Solanum lycopersicum Subtilisin-like protease SBT3 (sbt3)

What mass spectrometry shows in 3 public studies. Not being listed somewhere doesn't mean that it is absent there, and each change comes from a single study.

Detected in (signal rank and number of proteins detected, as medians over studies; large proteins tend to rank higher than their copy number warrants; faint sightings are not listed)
- xylem sap (Solanum lycopersicum with Fusarium oxysporum) — rank 120 of 360 (1 study)
- leaf — rank 320 of 2100 (1 study)
- xylem sap — rank 150 of 340 (1 study)

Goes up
- xylem sap of susceptible C32 tomato plants | Fusarium oxysporum f.sp. lycopersici vs mock | 3.5-fold (n=4)
- xylem sap of hydroponically grown tomato plants | 300 µM MnCl2 vs 4.6 µM MnCl2 (8 days) | 37-fold (n=6)